# Protein content of control human stem cell-derived mature cardiac organoids [1-305 of 3356]

Human pluripotent stem cells were differentiated into a mix of ventricular cardiomyocytes and stromal cells, then formed into three-dimensional cardiac organoids and cultured under conditions meant to promote maturation. These organoids served as the unedited control in a study of calsequestrin-2 (CASQ2) knockout. CASQ2 is the main calcium-binding protein inside the cardiac sarcoplasmic reticulum.

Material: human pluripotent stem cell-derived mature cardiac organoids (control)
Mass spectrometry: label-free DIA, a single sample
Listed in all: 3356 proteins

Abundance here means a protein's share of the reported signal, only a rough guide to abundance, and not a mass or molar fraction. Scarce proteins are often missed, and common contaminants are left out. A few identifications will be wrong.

| Rank | Gene | Protein | Abundance (%) |
| --- | --- | --- | --- |
| 1 | COL1A1 | Collagen alpha-1(I) chain | 6.1 |
| 2 | COL1A2 | Collagen alpha-2(I) chain | 4.8 |
| 3 | H2BC5 | Histone H2B type 1-D | 2.8 |
| 4 | ACTA1 | Actin, alpha skeletal muscle | 2.6 |
| 5 | H4C1 | Histone H4 | 2 |
| 6 | MYH7 | Myosin-7 | 1.9 |
| 7 | H2AC21 | Histone H2A type 2-B | 1.7 |
| 8 | H2AC11/H2AC20/H2AC18/… | Histone H2A type 1 | 1.5 |
| 9 | H3-7 | Histone H3-7 | 1.2 |
| 10 | MYL3 | Myosin light chain 3 | 0.96 |
| 11 | H1-4 | Histone H1.4 | 0.85 |
| 12 | ATP5F1A | ATP synthase F(1) complex subunit alpha, mitochondrial | 0.78 |
| 13 | MYL4 | Myosin light chain 4 | 0.74 |
| 14 | TUBA1C | Tubulin alpha-1C chain | 0.67 |
| 15 | GAPDH | Glyceraldehyde-3-phosphate dehydrogenase | 0.64 |
| 16 | SLC25A5 | ADP/ATP translocase 2 | 0.61 |
| 17 | H3C1/H3-4/H3C15 | Histone H3.1 | 0.61 |
| 18 | TPM1 | Tropomyosin alpha-1 chain | 0.6 |
| 19 | MYL2 | Myosin regulatory light chain 2, ventricular/cardiac muscle isoform | 0.57 |
| 20 | HSPB1 | Heat shock protein beta-1 | 0.56 |
| 21 | EEF1A2 | Elongation factor 1-alpha 2 | 0.56 |
| 22 | H1-5 | Histone H1.5 | 0.52 |
| 23 | ACTB/ACTG1 | Actin, cytoplasmic 1 | 0.49 |
| 24 | COL3A1 | Collagen alpha-1(III) chain | 0.49 |
| 25 | SLC25A4 | ADP/ATP translocase 1 | 0.43 |
| 26 | MDH2 | Malate dehydrogenase, mitochondrial | 0.43 |
| 27 | ACTC1 | Actin, alpha cardiac muscle 1 | 0.4 |
| 28 | PDHB | Pyruvate dehydrogenase E1 component subunit beta, mitochondrial | 0.39 |
| 29 | ACTN2 | Alpha-actinin-2 | 0.39 |
| 30 | SLC25A3 | Solute carrier family 25 member 3 | 0.38 |
| 31 | ATP5F1B | ATP synthase F(1) complex subunit beta, mitochondrial | 0.38 |
| 32 | LAMC1 | Laminin subunit gamma-1 | 0.36 |
| 33 | HSPD1 | 60 kDa heat shock protein, mitochondrial | 0.35 |
| 34 | TUBB3 | Tubulin beta-3 chain | 0.33 |
| 35 | LAMB1 | Laminin subunit beta-1 | 0.32 |
| 36 | TRAP1 | Heat shock protein 75 kDa, mitochondrial | 0.32 |
| 37 | TUBB | Tubulin beta chain | 0.31 |
| 38 | PRDX1 | Peroxiredoxin-1 | 0.31 |
| 39 | MT-CO2 | Cytochrome c oxidase subunit 2 | 0.31 |
| 40 | ATP1A1 | Sodium/potassium-transporting ATPase subunit alpha-1 | 0.3 |
| 41 | HNRNPA2B1 | Heterogeneous nuclear ribonucleoproteins A2/B1 | 0.29 |
| 42 | HSP90AA1 | Heat shock protein HSP 90-alpha | 0.29 |
| 43 | TUBB6 | Tubulin beta-6 chain | 0.27 |
| 44 | TNNI1 | Troponin I, slow skeletal muscle | 0.27 |
| 45 | VDAC1 | Non-selective voltage-gated ion channel VDAC1 | 0.26 |
| 46 | ANXA6 | Annexin A6 | 0.25 |
| 47 | TNNC1 | Troponin C, slow skeletal and cardiac muscles | 0.25 |
| 48 | HSPE1 | 10 kDa heat shock protein, mitochondrial | 0.25 |
| 49 | TTN | Titin | 0.25 |
| 50 | EEF1A1 | Elongation factor 1-alpha 1 | 0.24 |
| 51 | DES | Desmin | 0.24 |
| 52 | IDH2 | Isocitrate dehydrogenase [NADP], mitochondrial | 0.24 |
| 53 | YWHAE | 14-3-3 protein epsilon | 0.23 |
| 54 | VDAC2 | Non-selective voltage-gated ion channel VDAC2 | 0.23 |
| 55 | VCAN | Versican core protein | 0.22 |
| 56 | ACO2 | Aconitate hydratase, mitochondrial | 0.22 |
| 57 | TGM2 | Protein-glutamine gamma-glutamyltransferase 2 | 0.22 |
| 58 | LAMA1 | Laminin subunit alpha-1 | 0.22 |
| 59 | FLNC | Filamin-C | 0.22 |
| 60 | CSRP3 | Cysteine and glycine-rich protein 3 | 0.21 |
| 61 | SORBS2 | Sorbin and SH3 domain-containing protein 2 | 0.21 |
| 62 | HK1 | Hexokinase-1 | 0.21 |
| 63 | VIM | Vimentin | 0.21 |
| 64 | FHL2 | Four and a half LIM domains protein 2 | 0.21 |
| 65 | PDHA1 | Pyruvate dehydrogenase E1 component subunit alpha, somatic form, mitochondrial | 0.21 |
| 66 | PKM | Pyruvate kinase PKM | 0.21 |
| 67 | DLD | Dihydrolipoyl dehydrogenase, mitochondrial | 0.2 |
| 68 | PRDX3 | Thioredoxin-dependent peroxide reductase, mitochondrial | 0.2 |
| 69 | LDHB | L-lactate dehydrogenase B chain | 0.2 |
| 70 | ATP5MG | ATP synthase F(0) complex subunit g, mitochondrial | 0.2 |
| 71 | CS | Citrate synthase, mitochondrial | 0.19 |
| 72 | PPIA | Peptidyl-prolyl cis-trans isomerase A | 0.19 |
| 73 | ENO1 | Alpha-enolase | 0.19 |
| 74 | MYBPC3 | Myosin-binding protein C, cardiac-type | 0.18 |
| 75 | MYH6 | Myosin-6 | 0.18 |
| 76 | HNRNPA1 | Heterogeneous nuclear ribonucleoprotein A1 | 0.18 |
| 77 | TUBA4A | Tubulin alpha-4A chain | 0.18 |
| 78 | SLC25A6 | ADP/ATP translocase 3 | 0.18 |
| 79 | LDB3 | LIM domain-binding protein 3 | 0.17 |
| 80 | ATP1B1 | Sodium/potassium-transporting ATPase subunit beta-1 | 0.17 |
| 81 | MDH1 | Malate dehydrogenase, cytoplasmic | 0.17 |
| 82 | RTN4 | Reticulon-4 | 0.17 |
| 83 | HSPA8 | Heat shock cognate 71 kDa protein | 0.17 |
| 84 | TUFM | Elongation factor Tu, mitochondrial | 0.17 |
| 85 | NEBL | Nebulette | 0.17 |
| 86 | ATP5PO | ATP synthase peripheral stalk subunit OSCP, mitochondrial | 0.16 |
| 87 | CISD1 | CDGSH iron-sulfur domain-containing protein 1 | 0.16 |
| 88 | HSPA9 | Stress-70 protein, mitochondrial | 0.16 |
| 89 | GOT2 | Aspartate aminotransferase, mitochondrial | 0.16 |
| 90 | RPS27A | Ubiquitin-ribosomal protein eS31 fusion protein | 0.16 |
| 91 | GFM1 | Elongation factor G, mitochondrial | 0.16 |
| 92 | HSPA5 | Endoplasmic reticulum chaperone BiP | 0.16 |
| 93 | HNRNPD | Heterogeneous nuclear ribonucleoprotein D0 | 0.16 |
| 94 | HNRNPK | Heterogeneous nuclear ribonucleoprotein K | 0.15 |
| 95 | HNRNPH1 | Heterogeneous nuclear ribonucleoprotein H | 0.15 |
| 96 | HNRNPU | Heterogeneous nuclear ribonucleoprotein U | 0.15 |
| 97 | COX5B | Cytochrome c oxidase subunit 5B, mitochondrial | 0.15 |
| 98 | NID1 | Nidogen-1 | 0.15 |
| 99 | TNNT2 | Troponin T, cardiac muscle | 0.14 |
| 100 | NNT | NAD(P) transhydrogenase, mitochondrial | 0.14 |
| 101 | COL18A1 | Collagen alpha-1(XVIII) chain | 0.14 |
| 102 | ATP5F1C | ATP synthase F(1) complex subunit gamma, mitochondrial | 0.14 |
| 103 | ATP5PD | ATP synthase peripheral stalk subunit d, mitochondrial | 0.14 |
| 104 | COX6B1 | Cytochrome c oxidase subunit 6B1 | 0.14 |
| 105 | ATP2A2 | Sarcoplasmic/endoplasmic reticulum calcium ATPase 2 | 0.14 |
| 106 | SRSF7 | Serine/arginine-rich splicing factor 7 | 0.14 |
| 107 | RBM14 | RNA-binding protein 14 | 0.14 |
| 108 | ALDOA | Fructose-bisphosphate aldolase A | 0.14 |
| 109 | MGST3 | Glutathione S-transferase 3, mitochondrial | 0.13 |
| 110 | UQCRC1 | Cytochrome b-c1 complex subunit 1, mitochondrial | 0.13 |
| 111 | CRYAB | Alpha-crystallin B chain | 0.13 |
| 112 | HSP90B1 | Endoplasmin | 0.13 |
| 113 | PFN1 | Profilin-1 | 0.13 |
| 114 | MACROH2A2 | Core histone macro-H2A.2 | 0.13 |
| 115 | MFGE8 | Lactadherin | 0.13 |
| 116 | COX4I1 | Cytochrome c oxidase subunit 4 isoform 1, mitochondrial | 0.13 |
| 117 | ANXA2 | Annexin A2 | 0.13 |
| 118 | PDLIM1 | PDZ and LIM domain protein 1 | 0.12 |
| 119 | NDUFA4 | Cytochrome c oxidase subunit NDUFA4 | 0.12 |
| 120 | NES | Nestin | 0.12 |
| 121 | UQCRH | Cytochrome b-c1 complex subunit 6, mitochondrial | 0.12 |
| 122 | MARS2 | Methionine--tRNA ligase, mitochondrial | 0.12 |
| 123 | TPI1 | Triosephosphate isomerase | 0.12 |
| 124 | PYGB | Glycogen phosphorylase, brain form | 0.12 |
| 125 | VDAC3 | Non-selective voltage-gated ion channel VDAC3 | 0.12 |
| 126 | MYL7 | Myosin regulatory light chain 2, atrial isoform | 0.12 |
| 127 | PGAM1 | Phosphoglycerate mutase 1 | 0.12 |
| 128 | HADHB | Trifunctional enzyme subunit beta, mitochondrial | 0.12 |
| 129 | TMEM126A | Transmembrane protein 126A | 0.12 |
| 130 | CYCS | Cytochrome c | 0.11 |
| 131 | ATP5F1D | ATP synthase F(1) complex subunit delta, mitochondrial | 0.11 |
| 132 | NPM1 | Nucleophosmin | 0.11 |
| 133 | HNRNPC | Heterogeneous nuclear ribonucleoproteins C1/C2 | 0.11 |
| 134 | H1-0 | Histone H1.0 | 0.11 |
| 135 | CKM | Creatine kinase M-type | 0.11 |
| 136 | LMNA | Prelamin-A/C | 0.11 |
| 137 | LAMA2 | Laminin subunit alpha-2 | 0.11 |
| 138 | PRDX5 | Peroxiredoxin-5, mitochondrial | 0.11 |
| 139 | SERPINH1 | Serpin H1 | 0.11 |
| 140 | UQCRC2 | Cytochrome b-c1 complex subunit 2, mitochondrial | 0.11 |
| 141 | HSPA1A/HSPA1B | Heat shock 70 kDa protein 1A | 0.11 |
| 142 | ATP5PB | ATP synthase peripheral stalk subunit b, mitochondrial | 0.11 |
| 143 | RPL4 | Large ribosomal subunit protein uL4 | 0.11 |
| 144 | PDLIM5 | PDZ and LIM domain protein 5 | 0.11 |
| 145 | COX7A2 | Cytochrome c oxidase subunit 7A2, mitochondrial | 0.1 |
| 146 | CANX | Calnexin | 0.1 |
| 147 | H2BC26 | Histone H2B type 3-B | 0.1 |
| 148 | HADHA | Trifunctional enzyme subunit alpha, mitochondrial | 0.1 |
| 149 | HMGN4 | High mobility group nucleosome-binding domain-containing protein 4 | 0.1 |
| 150 | PDIA3 | Protein disulfide-isomerase A3 | 0.1 |
| 151 | RPL14 | Large ribosomal subunit protein eL14 | 0.1 |
| 152 | FBN2 | Fibrillin-2 | 0.1 |
| 153 | HMGN2 | Non-histone chromosomal protein HMG-17 | 0.1 |
| 154 | RPL12 | Large ribosomal subunit protein uL11 | 0.099 |
| 155 | IDH3A | Isocitrate dehydrogenase [NAD] subunit alpha, mitochondrial | 0.098 |
| 156 | PHB1 | Prohibitin 1 | 0.098 |
| 157 | MIF | Macrophage migration inhibitory factor | 0.097 |
| 158 | CYB5R3 | NADH-cytochrome b5 reductase 3 | 0.096 |
| 159 | COX5A | Cytochrome c oxidase subunit 5A, mitochondrial | 0.096 |
| 160 | HNRNPL | Heterogeneous nuclear ribonucleoprotein L | 0.096 |
| 161 | YWHAZ | 14-3-3 protein zeta/delta | 0.096 |
| 162 | KRT8 | Keratin, type II cytoskeletal 8 | 0.096 |
| 163 | MACROH2A1 | Core histone macro-H2A.1 | 0.095 |
| 164 | RPLP2 | Large ribosomal subunit protein P2 | 0.094 |
| 165 | FH | Fumarate hydratase, mitochondrial | 0.092 |
| 166 | DDX5 | Probable ATP-dependent RNA helicase DDX5 | 0.092 |
| 167 | HNRNPA3 | Heterogeneous nuclear ribonucleoprotein A3 | 0.091 |
| 168 | SLC25A1 | Tricarboxylate transport protein, mitochondrial | 0.09 |
| 169 | AGRN | Agrin | 0.089 |
| 170 | HNRNPF | Heterogeneous nuclear ribonucleoprotein F | 0.089 |
| 171 | PHB2 | Prohibitin-2 | 0.089 |
| 172 | CKMT2 | Creatine kinase S-type, mitochondrial | 0.088 |
| 173 | CFL1 | Cofilin-1 | 0.087 |
| 174 | TUBB4A | Tubulin beta-4A chain | 0.087 |
| 175 | HSPB7 | Heat shock protein beta-7 | 0.087 |
| 176 | RPS6 | Small ribosomal subunit protein eS6 | 0.085 |
| 177 | COL4A1 | Collagen alpha-1(IV) chain | 0.084 |
| 178 | NCL | Nucleolin | 0.084 |
| 179 | NID2 | Nidogen-2 | 0.084 |
| 180 | RPS8 | Small ribosomal subunit protein eS8 | 0.083 |
| 181 | PGK1 | Phosphoglycerate kinase 1 | 0.083 |
| 182 | DLST | Dihydrolipoyllysine-residue succinyltransferase component of 2-oxoglutarate dehydrogenase complex, mitochondrial | 0.083 |
| 183 | RPS16 | Small ribosomal subunit protein uS9 | 0.082 |
| 184 | ETFA | Electron transfer flavoprotein subunit alpha, mitochondrial | 0.082 |
| 185 | RPSA | Small ribosomal subunit protein uS2 | 0.082 |
| 186 | RPL18 | Large ribosomal subunit protein eL18 | 0.082 |
| 187 | RPS14 | Small ribosomal subunit protein uS11 | 0.081 |
| 188 | RPS9 | Small ribosomal subunit protein uS4 | 0.081 |
| 189 | UQCRFS1 | Cytochrome b-c1 complex subunit Rieske, mitochondrial | 0.081 |
| 190 | ETFB | Electron transfer flavoprotein subunit beta | 0.081 |
| 191 | RPS3 | Small ribosomal subunit protein uS3 | 0.08 |
| 192 | HSP90AB1 | Heat shock protein HSP 90-beta | 0.08 |
| 193 | GSN | Gelsolin | 0.079 |
| 194 | YWHAH | 14-3-3 protein eta | 0.079 |
| 195 | RPL7 | Large ribosomal subunit protein uL30 | 0.079 |
| 196 | ECH1 | Delta(3,5)-Delta(2,4)-dienoyl-CoA isomerase, mitochondrial | 0.079 |
| 197 | DLAT | Dihydrolipoyllysine-residue acetyltransferase component of pyruvate dehydrogenase complex, mitochondrial | 0.078 |
| 198 | PPIB | Peptidyl-prolyl cis-trans isomerase B | 0.078 |
| 199 | MATR3 | Matrin-3 | 0.077 |
| 200 | CYC1 | Cytochrome c1, heme protein, mitochondrial | 0.077 |
| 201 | RPS26 | Small ribosomal subunit protein eS26 | 0.077 |
| 202 | RPS5 | Small ribosomal subunit protein uS7 | 0.076 |
| 203 | COX6C | Cytochrome c oxidase subunit 6C | 0.076 |
| 204 | SET | Protein SET | 0.076 |
| 205 | PCBP1 | Poly(rC)-binding protein 1 | 0.076 |
| 206 | SFPQ | Splicing factor, proline- and glutamine-rich | 0.076 |
| 207 | DECR1 | 2,4-dienoyl-CoA reductase [(3E)-enoyl-CoA-producing], mitochondrial | 0.076 |
| 208 | CRNKL1 | Crooked neck-like protein 1 | 0.074 |
| 209 | CALR | Calreticulin | 0.074 |
| 210 | RPS18 | Small ribosomal subunit protein uS13 | 0.074 |
| 211 | AIFM1 | Apoptosis-inducing factor 1, mitochondrial | 0.074 |
| 212 | RPL27A | Large ribosomal subunit protein uL15 | 0.074 |
| 213 | HNRNPA0 | Heterogeneous nuclear ribonucleoprotein A0 | 0.074 |
| 214 | XRCC6 | X-ray repair cross-complementing protein 6 | 0.073 |
| 215 | RPS25 | Small ribosomal subunit protein eS25 | 0.073 |
| 216 | RPL23 | Large ribosomal subunit protein uL14 | 0.073 |
| 217 | SOD2 | Superoxide dismutase [Mn], mitochondrial | 0.073 |
| 218 | ACOT1 | Acyl-coenzyme A thioesterase 1 | 0.072 |
| 219 | PFKL | ATP-dependent 6-phosphofructokinase, liver type | 0.072 |
| 220 | DDX39B | Spliceosome RNA helicase DDX39B | 0.072 |
| 221 | NDUFV2 | NADH dehydrogenase [ubiquinone] flavoprotein 2, mitochondrial | 0.072 |
| 222 | DNAJA2 | DnaJ homolog subfamily A member 2 | 0.071 |
| 223 | RPL29 | Large ribosomal subunit protein eL29 | 0.071 |
| 224 | RPL6 | Large ribosomal subunit protein eL6 | 0.071 |
| 225 | H1-10 | Histone H1.10 | 0.07 |
| 226 | GATD3 | Glutamine amidotransferase-like class 1 domain-containing protein 3, mitochondrial | 0.07 |
| 227 | YWHAQ | 14-3-3 protein theta | 0.07 |
| 228 | ARL6IP5 | PRA1 family protein 3 | 0.07 |
| 229 | NDUFS3 | NADH dehydrogenase [ubiquinone] iron-sulfur protein 3, mitochondrial | 0.069 |
| 230 | HNRNPM | Heterogeneous nuclear ribonucleoprotein M | 0.069 |
| 231 | IMMT | MICOS complex subunit MIC60 | 0.069 |
| 232 | ARL2 | ADP-ribosylation factor-like protein 2 | 0.069 |
| 233 | COL4A2 | Collagen alpha-2(IV) chain | 0.068 |
| 234 | FABP3 | Fatty acid-binding protein, heart | 0.068 |
| 235 | STMN1 | Stathmin | 0.068 |
| 236 | RBMXL1 | RNA binding motif protein, X-linked-like-1 | 0.068 |
| 237 | CKB | Creatine kinase B-type | 0.067 |
| 238 | SPTAN1 | Spectrin alpha chain, non-erythrocytic 1 | 0.067 |
| 239 | RPS17 | Small ribosomal subunit protein eS17 | 0.066 |
| 240 | KRT18 | Keratin, type I cytoskeletal 18 | 0.066 |
| 241 | H2AZ1/H2AZ2 | Histone H2A.Z | 0.066 |
| 242 | C1QBP | Complement component 1 Q subcomponent-binding protein, mitochondrial | 0.066 |
| 243 | LMO7 | LIM domain only protein 7 | 0.065 |
| 244 | KPNA6 | Importin subunit alpha-7 | 0.065 |
| 245 | EEF1B2 | Elongation factor 1-beta | 0.064 |
| 246 | CCT2 | T-complex protein 1 subunit beta | 0.064 |
| 247 | RPS13 | Small ribosomal subunit protein uS15 | 0.064 |
| 248 | COX7C | Cytochrome c oxidase subunit 7C, mitochondrial | 0.064 |
| 249 | POTEF | POTE ankyrin domain family member F | 0.064 |
| 250 | PDIA6 | Protein disulfide-isomerase A6 | 0.064 |
| 251 | ACTN4 | Alpha-actinin-4 | 0.063 |
| 252 | MYH9 | Myosin-9 | 0.063 |
| 253 | PRDX2 | Peroxiredoxin-2 | 0.063 |
| 254 | VCP | Transitional endoplasmic reticulum ATPase | 0.063 |
| 255 | NDUFS2 | NADH dehydrogenase [ubiquinone] iron-sulfur protein 2, mitochondrial | 0.063 |
| 256 | ATP5ME | ATP synthase F(0) complex subunit e, mitochondrial | 0.063 |
| 257 | SLC8A1 | Sodium/calcium exchanger 1 | 0.062 |
| 258 | ANXA5 | Annexin A5 | 0.062 |
| 259 | EIF4A3 | Eukaryotic initiation factor 4A-III | 0.062 |
| 260 | SPTBN1 | Spectrin beta chain, non-erythrocytic 1 | 0.062 |
| 261 | EMILIN2 | EMILIN-2 | 0.062 |
| 262 | LDHA | L-lactate dehydrogenase A chain | 0.061 |
| 263 | RPL23A | Large ribosomal subunit protein uL23 | 0.061 |
| 264 | TRIM28 | Transcription intermediary factor 1-beta | 0.061 |
| 265 | TNNI3 | Troponin I, cardiac muscle | 0.061 |
| 266 | JUP | Junction plakoglobin | 0.06 |
| 267 | NACA | Nascent polypeptide-associated complex subunit alpha, muscle-specific form | 0.059 |
| 268 | PFKP | ATP-dependent 6-phosphofructokinase, platelet type | 0.059 |
| 269 | YWHAG | 14-3-3 protein gamma | 0.059 |
| 270 | PCBP2 | Poly(rC)-binding protein 2 | 0.058 |
| 271 | HTRA1 | Serine protease HTRA1 | 0.058 |
| 272 | SYNPO2L | Synaptopodin 2-like protein | 0.058 |
| 273 | IGF2BP1 | Insulin-like growth factor 2 mRNA-binding protein 1 | 0.058 |
| 274 | RPL30 | Large ribosomal subunit protein eL30 | 0.058 |
| 275 | RPS3A | Small ribosomal subunit protein eS1 | 0.058 |
| 276 | CRIP2 | Cysteine-rich protein 2 | 0.058 |
| 277 | RPLP0 | Large ribosomal subunit protein uL10 | 0.058 |
| 278 | ECI1 | Enoyl-CoA delta isomerase 1, mitochondrial | 0.058 |
| 279 | CLIC4 | Chloride intracellular channel protein 4 | 0.057 |
| 280 | EEF1G | Elongation factor 1-gamma | 0.057 |
| 281 | NIPSNAP2 | Protein NipSnap homolog 2 | 0.057 |
| 282 | KTN1 | Kinectin | 0.057 |
| 283 | MYOZ2 | Myozenin-2 | 0.056 |
| 284 | ILF2 | Interleukin enhancer-binding factor 2 | 0.056 |
| 285 | RPS28 | Small ribosomal subunit protein eS28 | 0.056 |
| 286 | MT-ATP8 | ATP synthase F(0) complex subunit 8 | 0.056 |
| 287 | STX8 | Syntaxin-8 | 0.055 |
| 288 | SLC25A11 | Mitochondrial 2-oxoglutarate/malate carrier protein | 0.055 |
| 289 | CAMK2D | Calcium/calmodulin-dependent protein kinase type II subunit delta | 0.055 |
| 290 | HSPG2 | Basement membrane-specific heparan sulfate proteoglycan core protein | 0.055 |
| 291 | NAP1L1 | Nucleosome assembly protein 1-like 1 | 0.054 |
| 292 | FKBP8 | Peptidyl-prolyl cis-trans isomerase FKBP8 | 0.054 |
| 293 | GNAS | Guanine nucleotide-binding protein G(s) subunit alpha isoforms XLas | 0.054 |
| 294 | RPL13 | Large ribosomal subunit protein eL13 | 0.054 |
| 295 | PSAP | Prosaposin | 0.054 |
| 296 | GSTK1 | Glutathione S-transferase kappa 1 | 0.054 |
| 297 | XRCC5 | X-ray repair cross-complementing protein 5 | 0.053 |
| 298 | BSG | Basigin | 0.053 |
| 299 | CPNE1 | Copine-1 | 0.053 |
| 300 | HNRNPH3 | Heterogeneous nuclear ribonucleoprotein H3 | 0.053 |
| 301 | UNC45B | Protein unc-45 homolog B | 0.053 |
| 302 | HNRNPR | Heterogeneous nuclear ribonucleoprotein R | 0.053 |
| 303 | CCT3 | T-complex protein 1 subunit gamma | 0.052 |
| 304 | TUBB4B | Tubulin beta-4B chain | 0.052 |
| 305 | CCT4 | T-complex protein 1 subunit delta | 0.052 |

Type I collagen chains lead the list, ahead of every cardiac contractile protein, reflecting the fibroblast-like stromal cells and the matrix they deposit within the organoids, so this is a mixed tissue and not a pure cardiomyocyte preparation. Type III collagen and laminins are also present at lower levels. The cardiac contractile machinery is well represented, including MYH7, ventricular and essential myosin light chains (MYL2, MYL3), cardiac actin, alpha-actinin-2 and titin. Slow skeletal troponin I (TNNI1), MYL4 and skeletal alpha-actin sit alongside them, which is typical of cardiomyocytes that retain fetal-like features. The values come from a single control sample.